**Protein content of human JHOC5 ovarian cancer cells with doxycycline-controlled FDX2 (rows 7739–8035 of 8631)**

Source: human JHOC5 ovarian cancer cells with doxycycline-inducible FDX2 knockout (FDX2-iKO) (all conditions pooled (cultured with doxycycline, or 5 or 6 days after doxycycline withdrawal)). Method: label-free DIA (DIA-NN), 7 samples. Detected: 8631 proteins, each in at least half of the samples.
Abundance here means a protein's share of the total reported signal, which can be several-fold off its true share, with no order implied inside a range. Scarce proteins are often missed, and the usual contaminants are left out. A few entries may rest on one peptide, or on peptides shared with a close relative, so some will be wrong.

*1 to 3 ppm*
  ABHD14A
  ABL1
  ACSF2
  ADIPOR2
  AFF3
  ALKBH1
  ALOXE3
  ALS2CL
  ANAPC11
  ANKH
  ANKRD16
  APBB1
  ARHGEF35
  ASB7
  ATG14
  ATL1
  ATP13A2
  AZI2
  B4GALT2
  BACH1
  BCL2
  BDP1
  BFAR
  BTBD8
  C16orf87
  C19orf67
  C2orf76
  C4orf33
  CABLES1
  CAMKK2
  CBFA2T2
  CCBE1
  CCDC18
  CCHCR1
  CCNDBP1
  CCNE1
  CCNQ
  CD274
  CDT1
  CENPE
  CEP350
  CEP95
  CFAP410
  CFI
  CHD6
  CHST7
  CHSY1
  CHTF8
  CIAO2B
  CLN8
  CNK3/IPCEF1/CNKSR3
  COL10A1
  COL6A1
  COQ10A
  COQ2
  CPTP
  CRISPLD1
  CRTC3
  CRYL1
  CSPP1
  CTAG2
  CYB5D2
  CYP27C1
  CYP4V2
  CYTH3
  DENND5B
  DEPTOR
  DGKZ
  DHRS11
  DISP2
  DKK1
  DLX5/DLX2
  DMTN
  DNAJC6
  ELK1
  ELK3
  ELOVL6
  FAM171A1
  FANCB
  FANCL
  FBRSL1
  FBXO33
  FERRY3
  GALNT12
  GAREM1
  GLUD2
  GLYCTK
  GPATCH2L
  GPBP1L1
  GPSM1
  GRTP1
  GTDC1
  GTF2H2C
  HACE1
  HASPIN
  HIVEP1
  HMGCS2
  HNF4G
  HOXA3
  HOXB7
  HOXD8
  IFIT1
  IFIT2
  IFIT3
  IFNAR1
  IFNAR2
  IFT52
  INIP
  INPP4A
  INPP5B
  ITGB3BP
  JMY
  JRKL
  KCTD20
  KDF1
  KDM2B
  KIAA0513
  KIAA0586
  KLC3
  KLF16
  KLF4
  KLHDC7A
  KLHL13
  KLHL22
  KPNA5
  LGR4
  LIAS
  LIMD2
  LMCD1
  LOC122539214
  LONRF3
  LPAR1
  LRRC14
  LRRC41
  LTO1
  MACROD1
  MAGI1
  MAN2B2
  MAP3K21
  MAU2
  MCRIP2
  MED29
  MELK
  MEX3D
  MGST2
  MKRN1
  MLX
  MMP15
  MOSPD3
  MPP7
  MPZL3
  MT-ND1
  MTF1
  MYC
  N4BP2
  NAIF1
  NDUFA3
  NEU3
  NFIA
  NFX1
  NKIRAS1
  NOMO1
  NPTXR
  NUDT8
  OAF
  ORAI1
  OSGIN1
  OVOL2
  OXR1
  P3H4
  PALB2
  PBX3
  PEX2
  PIK3R2
  PIK3R3
  PJA2
  PKNOX1
  PLAT
  PLBD1
  PLEKHO2
  PNMA1
  PPM1L
  PPP1R3B
  PRAM1
  PRELID3B
  PRR3
  PRR5
  PTGS2
  PTOV1
  PTP4A1
  Putative uncharacterized protein LOC100128429 (Q6ZWC4)
  RAB30
  RAD51D
  RAD54L
  RANBP6
  RASEF
  RASSF1
  RBL2
  RBM11
  REEP6
  REXO5
  RIC1
  RIN3
  RNF141
  RNF34
  RNF6
  RNFT2
  ROGDI
  RPGRIP1L
  RPL26L1
  RTTN
  RWDD2B
  S100PBP
  SCAI
  SCAPER
  SCNM1
  SDHAF2
  SETD1B
  SGK2
  SGMS2
  SH2B1
  SH3RF3
  SIX4
  SIX5
  SLC25A37
  SLC29A2
  SLC39A11
  SMPDL3A
  SMPDL3B
  SMUG1
  SMYD4
  SNRNP35
  SOS2
  SPATA2
  SPP2
  SPRTN
  SPTLC3
  SRPX
  ST6GAL1
  STK11
  STRADB
  STX2
  TAF11
  TARS3
  TBC1D25
  TCEA2
  TCEAL8
  TCP11L1
  TEAD3
  TENT4A
  TFCP2L1
  TFPI
  TGFA
  THAP3
  TIFA
  TMEM120B
  TMEM131L
  TMEM147
  TMEM163
  TMEM185B
  TMEM219
  TMEM248
  TMEM260
  TRAPPC14
  TRHDE
  TSC1
  TTMP
  TUSC1
  UBE2F
  UBE2G1
  UBL3
  UBN2
  UBXN2A
  USF3
  USP38
  VAMP4
  WDR25
  WIPI1
  ZBTB14
  ZBTB21
  ZC4H2
  ZDHHC6
  ZNF16
  ZNF275
  ZNF276
  ZNF316
  ZNF317
  ZNF444
  ZNF451
  ZNF507
  ZNF511
  ZNF654
  ZNF746
  ZNF747
  ZNF777
  ZNRF2
  ZSCAN25